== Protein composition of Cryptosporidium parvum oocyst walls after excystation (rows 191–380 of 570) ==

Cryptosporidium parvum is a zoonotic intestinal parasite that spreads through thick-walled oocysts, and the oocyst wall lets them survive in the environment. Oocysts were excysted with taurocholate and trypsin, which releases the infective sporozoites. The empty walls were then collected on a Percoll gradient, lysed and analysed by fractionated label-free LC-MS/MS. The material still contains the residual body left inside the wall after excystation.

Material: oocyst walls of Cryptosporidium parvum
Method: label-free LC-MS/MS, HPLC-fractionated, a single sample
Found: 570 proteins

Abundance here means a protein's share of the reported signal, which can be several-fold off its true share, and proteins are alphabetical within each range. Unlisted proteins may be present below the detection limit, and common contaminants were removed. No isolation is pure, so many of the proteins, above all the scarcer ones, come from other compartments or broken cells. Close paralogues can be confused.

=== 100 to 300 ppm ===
symbol,accession,name
1MB.107,Q5CXE1,"Galactosyltransferase, possible"
1MB.195,A3FPU1,BT1 family protein
1MB.232,Q5CX74,"Membrane-associated protein with 6 transmembrane domains possible apicomplexan conserved, duplicated adjacent protein"
1MB.26,Q5CXJ2,"Similar to glycogen debranching enzyme, possible"
1MB.263,Q5CX56,Nascent polypeptide-associated complex subunit beta
1MB.33,A3FPS8,"26s protease regulatory subunit 8, probable"
1MB.336,Q5CX22,"Sucrose-phosphatase, possible"
1MB.364,A3FPV5,Polyadenylate-binding protein
1MB.466,Q5CWW0,Uncharacterized protein
1MB.494,Q5CWU9,"Protein disulfide isomerase secreted protein with thioredoxin, signal peptide plus ER retention motif"
1MB.524,A3FPW2,"Rab1a protein, probable"
1MB.535,Q5CWS5,Uncharacterized protein
1MB.56,Q5CXH9,"Dentin sialophosphoprotein, possible"
1MB.593,Q5CWQ5,"Myosin light chain, possible"
1MB.635,Q5CWN3,"Aminoacyl-tRNA synthetase, probable"
1MB.816,A3FPX9,"Putative ABC transporter protein, possible"
56k.07,Q5CPK2,"CAAX prenyl protease, possible"
ACL1,Q6XLN2,Putative fatty acid long chain acyl-CoA ligase
ACS,Q27549,Acetyl-coenzyme A synthetase
cgd1_1660,Q5CSR1,60S ribosomal protein L36
cgd1_2060,A3FQD8,"Rab2 GTPase, putative"
cgd1_2130,Q5CSM0,"Glutaminyl-tRNA synthetase, of predicted bacterial origin"
cgd1_280,Q5CT29,"Short chain dehydrogenase/reductase of the rossmann fold, signal peptide"
cgd1_300,Q5CT27,40S ribosomal protein S21
cgd1_330,Q5CT24,CDC48 like AAA ATPase ortholog
cgd1_3810,Q5CS75,Uncharacterized protein
cgd1_420,F0X3U0,Proteasome subunit beta
cgd1_590,Q5CT04,Uncharacterized protein
cgd1_850,Q5CSY3,40S ribosomal protein S19
cgd2_1070,Q5CTY4,40S ribosomal protein S25
cgd2_1200,Q5CTX4,Steroid reductase like intregral membrane protein with 4x transmembrane domains and an ubiquitin domain at its N-terminus
cgd2_1290,Q5CTW5,Uncharacterized protein
cgd2_1440,Q5CTV2,Proteasome subunit alpha type
cgd2_1780,Q5CTS2,PDI like thioredoxin domain containing protein
cgd2_1910,Q5CTR8,"Putative phosphatidylinositol-4-phosphate 5-kinase, MORN beta hairpin repeats glycine-rich protein"
cgd2_2050,O76468,Proteasome subunit alpha type
cgd2_2510,Q5CTL6,Glucose-methanol-choline oxidoreductase N-terminal domain-containing protein
cgd2_2530,Q5CTL4,Uncharacterized protein
cgd2_2550,Q5CTL2,Uncharacterized protein
cgd2_2870,Q5CTI4,"40S ribosomal protein S28, no good start Met"
cgd2_3110,Q5CTG4,Macro domain-containing protein
cgd2_3200,Q5CTF8,Glucose-6-phosphate isomerase
cgd2_3260,Q5CTF3,"Phosphoglucomutase, tandemly duplicated protein"
cgd2_3270,Q5CTF2,"Phosphoglucomutase, tandemly duplicated protein"
cgd2_3410,A3FQ99,"ARF1/2 like small GTpase, putative"
cgd2_360,Q5CPL7,Eukaryotic translation initiation factor 3 subunit B
cgd2_3990,Q5CT88,"Protein with signal peptide, ER retention motif and 4x EF hands"
cgd2_480,Q5CU34,Uncharacterized protein
cgd2_600,Q5CU23,"T-complex protein 1, alpha subunit"
cgd2_770,Q5CU08,Bacterial surface antigen (D15) domain-containing protein
cgd2_850,Q5CU01,Uncharacterized protein
cgd2_900,Q5CTZ7,Putative T complex chaperonin
cgd3_1400,Q5CUU9,Pyrophosphate--fructose 6-phosphate 1-phosphotransferase
cgd3_1690,Q5CUS3,Uncharacterized protein
cgd3_1710,Q5CUS1,Uncharacterized protein
cgd3_1770,Q5CUR5,Signal peptide containing protein
cgd3_1940,Q5CUP9,TCTP domain-containing protein
cgd3_2200,Q5CUM6,Proteasome subunit alpha type
cgd3_2250,Q5CUM2,60S ribosomal protein L37A
cgd3_300,Q5CV48,Rasputin. nuclear transport factor 2 (NTF2) domain plus RRM domain
cgd3_330,F0X3L6,Cgd3_330 protein
cgd3_3510,Q5CUB2,Uncharacterized protein
cgd3_3930,F0X501,Cgd3_3930 protein
cgd3_490,Q5CV30,"Putative fucose translocator with 8 transmembrane domains, within locus of 3 paralogous genes"
cgd4_2,Q9UAC3,Tubulin alpha chain
cgd4_2300,Q5CR33,Ubiquitin-activating enzyme E1 (UBA)
cgd4_250,F0X4K7,Proteasome subunit alpha type
cgd4_300,Q5CQL0,"Lipase/esterase, putative"
cgd4_32,A3FQM8,Uncharacterized protein
cgd4_320,A3FQN1,"Rab11, putative"
cgd4_3290,Q5CQU4,"Articulin family protein, adjacent paralogous protein"
cgd4_3850,Q5CQP2,T-complex protein 1 subunit gamma
cgd4_40,Q5CQN4,APG7-like ubiquitin activating enzyme E1
cgd5_1310,Q5CRV6,Conserved protein with possible signal peptide and ER retention motif possible ER protein
cgd5_1470,F0X4M5,Nucleoside diphosphate kinase
cgd5_1710,Q5CRS1,CTP synthase
cgd5_1780,Q5CRR4,MJ1625/yease Yp1009cp-like HhH domain
cgd5_180,Q5CS54,Rdx family protein
cgd5_2020,Q5CRP3,Extracellular protein
cgd5_2070,Q5CRN9,SPAC694.02. SKI family SFII helicase
cgd5_2210,Q5CRM7,40S ribosomal protein S13
cgd5_2760,Q5CRH4,Uncharacterized protein
cgd5_3650,Q5CQ95,Uncharacterized protein
cgd5_390,Q5CS35,Putative eukaryotic translation initiation factor 3
cgd5_3920,Q5CQ70,Calmodulin-like protein
cgd5_3950,Q5CQ67,Ran-binding protein
cgd5_4210,Q5CQ43,Proteasome subunit beta
cgd5_4300,Q5CQ34,Uncharacterized protein
cgd5_4400,A3FQP6,arginine--tRNA ligase
cgd5_70,Q5CS64,Phosphoenolpyruvate carboxylase
cgd6_420,Q5CXM9,Uncharacterized protein
cgd6_5080,Q7YZ05,Cgd6_5080 protein
cgd6_710,Q5CXK6,"Protein with signal peptide plus Thr stretch, possible mucin"
cgd7_120,A3FPL6,cAMP-dependent protein kinase regulatory subunit
cgd7_1310,Q5CYR4,Extracellular protein with a signal peptide followed by a family 2 glycosyltransferase and ricin domains
cgd7_1430,Q5CYQ3,"Possible phosphodiesterase/alkaline phosphatase D, of possible plant or bacterial origin"
cgd7_1540,A3FPN1,Aspartate--tRNA ligase
cgd7_1680,F0X611,Cgd7_1680 protein
cgd7_1700,Q5CYN1,Histone H2B
cgd7_1900,Q5CYL3,Mitochondrial NADH dehydrogenase
cgd7_1960,Q5CYK7,Membrane protein with multiple cysteines at the N-terminus
cgd7_220,F0X4I0,GTP-binding nuclear protein
cgd7_2300,F0X4R1,Eukaryotic translation initiation factor 5A
cgd7_3210,Q5CY94,Uncharacterized protein
cgd7_3880,Q5CY30,"DNAJ domain protein sec63 ortholog, 4 transmembrane domains"
cgd7_4330,Q5CXZ3,"Glycoprotein, putative"
cgd7_4680,Q5CXW4,Hypothetical secreted protein
cgd7_4880,Q5CXU7,Signal peptide plus GPI anchored membrane protein
cgd7_550,Q5CYY4,Uncharacterized protein
cgd7_5520,Q5CXN5,Serine/threonine rich low complexity protein
cgd7_930,Q5CYU9,Hypothetical transmembrane protein
cgd8_10,Q5CQ14,Uncharacterized protein
cgd8_1110,Q5CWA1,ER lumen protein-retaining receptor
cgd8_1210,Q5CW91,"Mitochondrial ADP/ATP-transporter, integral membrane protein with 4 transmembrane domains"
cgd8_1670,F0X506,Cgd8_1670 protein
cgd8_1820,A3FPY4,"ATP-dependent RNA helicase, putative"
cgd8_2150,Q5CW01,Proliferating cell nuclear antigen
cgd8_2330,Q5CVY3,"Pyridine nucleotide/ NAD(P) transhydrogenase alpha plus beta subunits, duplicated gene, possible signal peptide plus 12 transmembrane regions"
cgd8_2340,Q5CVY2,Cold shock RNA binding domain of the OB fold
cgd8_2490,Q5CVW9,Cgd8_2490 protein
cgd8_2800,Q5CVT9,"Extracellular protein with a signal peptide, a mucin-like stretch of threonine residues and 6 notch domains possible mucin"
cgd8_3190,Q5CVQ4,Endoplasmic reticulum oxidoreductin
cgd8_3290,F0X4X8,Cgd8_3290 protein
cgd8_3480,Q5CVM8,60S ribosomal protein L34
cgd8_3520,Q5CVM4,"Secreted protein with cysteine rich repeats and a mucin like threonine rich repeat, signal peptide"
cgd8_360,F0X414,Cgd8_360 protein
cgd8_3900,F0X4P2,Cgd8_3900 protein
cgd8_4060,Q5CVH2,26S proteasomal subunit S3 PINT domain containing protein
cgd8_4360,Q5CVE5,40S ribosomal protein S15A
cgd8_5050,A3FQ08,Palmitoyltransferase
cgd8_5090,Q5CV80,Transmembrane protein
cgd8_570,Q5CPW2,Proteasome regulatory subunit S2 (RPN1)
EIF4-A,O02494,Eukaryotic initiation factor 4A
MalDH1,Q6VPE9,Malate dehydrogenase
PB,Q9NJV7,Proteasome subunit beta
SAHH,Q6YBX8,Adenosylhomocysteinase

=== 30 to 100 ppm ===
gene,protein_id,name
1MB.139,Q5CXC4,"p23 co-chaperone, probable"
1MB.180,Q7YYJ9,Cysteine protease inhibitor
1MB.312,Q5CX33,Peptidylprolyl isomerase
1MB.625,Q5CWN8,"26s proteasome ATPase subunit, probable"
1MB.633,Q5CWN4,Putative low complexity protein
1MB.766,Q5CWH4,Dolichyl-diphosphooligosaccharide--protein glycosyltransferase subunit 1
1MB.803,Q5CWF7,Uncharacterized protein
AK,Q9Y0A8,Adenylate kinase
cgd1_1890,A3FQD5,"Vesicle transport protein, putative"
cgd1_2970,Q5CSF4,"DNAJ like chaperone, 4 or more transmembrane domains"
cgd1_3690,A3FQG1,"Aspartyl (Acid) protease, putative"
cgd2_1020,Q5CTY7,"Proteasome regulatory subunit Rpn9, PINT domain"
cgd2_1850,A3FQ73,"Stress-induced protein sti1-like protein, putative"
cgd2_2110,Q5CTQ3,Lipoprotein
cgd2_2210,Q5CTP3,"Proteasome regulatory subunit Rpn7/26S proteasome subunit 6, PINT domain containing protein"
cgd2_3050,Q5CTH0,Uncharacterized protein
cgd2_3220,Q5CTF6,"Sc6p-like, SM domain"
cgd2_3350,Q5CTE4,Uncharacterized protein
cgd2_3730,Q5CTB1,Glutathione S-transferase C-terminal domain-containing protein
cgd2_4150,Q5CT75,Articulin family protein
cgd2_530,Q5CU29,Proteasome subunit beta
cgd3_1220,Q5CUW6,Hyaluronan/mRNA-binding protein domain-containing protein
cgd3_1760,Q5CUR6,Uncharacterized protein
cgd3_880,Q5CUZ5,Uncharacterized protein
cgd4_1170,Q5CQD4,26S proteasome regulatory subunit S4 like AAA ATpase
cgd4_2720,Q5CQZ5,P-type ATpase involved in cation transport
cgd4_2780,Q5CQY9,DNAj domain protein having a signal peptide
cgd4_3000,Q5CQW8,"Dbp1p, eIF4a-1 family RNA SFII helicase (DEXDC+HELICc)"
cgd4_3470,Q5CQS9,Transmembrane protein
cgd4_590,Q5CQI4,Nuclear transport factor 2
cgd5_1670,Q5CRS5,Uncharacterized protein
cgd5_2670,Q5CRI2,Predicted mannitol dehydrogenase zinc dependent alcohol dehydrogenase like rossmann fold
cgd6_3020,Q5CX06,Uncharacterized protein
cgd6_3470,Q7YYU3,Cgd6_3470 protein
cgd7_1270,Q5CYR8,Uncharacterized protein
cgd7_1490,Q5CYP8,Tryptophanyl-tRNA synthetase
cgd7_1710,Q5CYN0,Threonyl-tRNA synthetase (RNA binding domain TGS+HxxxH+tRNA synthetase)
cgd7_20,A3FPL4,Uncharacterized protein
cgd7_3040,Q5CYA9,Membrane protein conserved in eukaryotes
cgd7_3660,Q5CY51,Proteasome subunit alpha type
cgd7_4190,Q5CY06,Cation-transporting P-type ATpase with 11 or more transmembrane domains
cgd7_4300,F0X4Z1,Cgd7_4300 protein
cgd7_4310,Q5CXZ5,Extracellular protein with a signal peptide and 4 SCP domains
cgd7_4940,Q5CXU2,"Gpantothenate kinase 4, rnaseH fold"
cgd8_1180,Q5CW94,Coronin
cgd8_1800,Q5CW33,Uncharacterized protein
cgd8_2110,Q5CW04,MIR domain-containing protein
cgd8_2410,Q5CVX7,Sey1p like P-loop GTpase of the RHD3 subfamily with a transmembrane domain near C-terminus
cgd8_3120,Q5CVR0,Uncharacterized protein
cgd8_4050,Q5CVH3,Ribosomal protein S29
cgd8_4720,Q5CVB3,"Seryl-tRNA synthetase, cytoplasmic"
cgd8_840,Q5CWC6,26S proteasome regulatory subunit S10b like AAA+ ATpase
EIF6,Q5CQV5,Eukaryotic translation initiation factor 6
SAMS,Q7Z0D0,S-adenosylmethionine synthase